# OASC Cysteine synthase, mitochondrial, Arabidopsis thaliana

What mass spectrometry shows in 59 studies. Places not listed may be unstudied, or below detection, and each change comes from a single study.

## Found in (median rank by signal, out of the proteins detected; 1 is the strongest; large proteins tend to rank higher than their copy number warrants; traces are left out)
- cell suspension culture  rank 320 of 4800 (1 study)
- leaf epidermis  rank 580 of 3700 (1 study)
- root  rank 760 of 4800 (7 studies, 220 to 1700)
- leaf epidermis (Arabidopsis thaliana with Fusarium graminearum)  rank 680 of 3600 (1 study)
- leaf trichomes  rank 360 of 940 (1 study)
- seedling (Arabidopsis thaliana with Actinacidiphila bryophytorum)  rank 590 of 2400 (1 study)
- seedling (Arabidopsis thaliana with Actinacidiphila cocklensis)  rank 590 of 2400 (1 study)
- cultured cells  rank 760 of 3500 (3 studies, 600 to 1300)
- shoot  rank 870 of 4100 (6 studies, 250 to 2300)
- whole plant  rank 1200 of 4600 (5 studies, 710 to 1700)
- leaf  rank 980 of 2600 (13 studies, middle half 780 to 1100)
- rosette  rank 1200 of 3800 (3 studies, 240 to 1300)
- seedling  rank 1200 of 4000 (17 studies, middle half 770 to 1800)
- seed  rank 2200 of 7800 (1 study)
- embryo  rank 1200 of 1900 (1 study)

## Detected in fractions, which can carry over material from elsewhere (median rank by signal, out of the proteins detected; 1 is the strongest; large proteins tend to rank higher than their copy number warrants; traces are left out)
- hypocotyl, cytosol  rank 240 of 2900 (1 study)
- cell suspension culture, soluble fraction  rank 550 of 6000 (1 study)

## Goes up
- jasmonic acid vs control medium — chromatin-enriched fraction of 5-day-old etiolated Arabidopsis thaliana al6 mutant seedling shoots — 5.4-fold (n=3)
- imbibed (48 h) vs after-ripened seeds, monosomal fraction — seeds of Arabidopsis thaliana accession Cvi-0 — 1.9-fold (n=3)
- 150 mM NaCl for 2 days vs untreated, in Col-0 — seedlings of Arabidopsis thaliana Col-0 — 2.2-fold (n=3)
- nitrogen starvation vs control with nitrogen, in atg7 knockout — Arabidopsis thaliana plants — 1.6-fold (n=4)

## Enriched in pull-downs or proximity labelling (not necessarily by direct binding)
- IMTACT affinity-purified vs crude mitochondrial fraction, flower buds — mitochondria from flower buds of Arabidopsis thaliana expressing the IMTACT construct — 1.7-fold (n=4)
- mtIF3-HA pull-down vs wild-type control pull-down — anti-HA pull-downs from mitochondria purified from Arabidopsis thaliana — 5.7-fold (n=2)
- MTF BirA mitochondrial pull-down vs wild-type control pull-down — streptavidin pull-downs of mitochondria from Arabidopsis thaliana root cell cultures — 3.5-fold (n=3)
- mRACE pull-down of MTF-labelled mitochondria vs wild-type negative control, root cultures — mRACE affinity purifications from Arabidopsis thaliana root cultures — 3.2-fold (n=3)
- mRACE pull-down of MTF-labelled mitochondria vs wild-type negative control, seedlings — mRACE affinity purifications from seedlings of Arabidopsis thaliana — 2.4-fold (n=4)
- Turbo-FMT pull-down vs Turbo-YFP pull-down — streptavidin pull-downs of biotinylated proteins from Arabidopsis thaliana seedlings — quantified only in Turbo-FMT (n=3)